# Plasmodium falciparum GPI inositol-deacylase (PF3D7_1134500)

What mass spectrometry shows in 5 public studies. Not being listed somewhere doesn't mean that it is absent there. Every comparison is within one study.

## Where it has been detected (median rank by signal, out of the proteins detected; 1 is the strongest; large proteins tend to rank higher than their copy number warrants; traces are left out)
* gametocytes; no. 1400 of 4300 (1 study)
* cultured cells; no. 1800 of 3800 (2 studies, 1200 to 2400)
* stage V gametocytes; no. 1500 of 2300 (1 study)
* asexual blood stage (Plasmodium falciparum with Homo sapiens); no. 3200 of 5900 (1 study)

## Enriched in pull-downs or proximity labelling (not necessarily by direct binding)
* streptavidin pull-downs of click-labelled lysates from Plasmodium falciparum W2 blood-stage parasites | Sal alk probe pull-down vs DMSO vehicle | quantified only in Sal alk probe (n=3, technical repeats)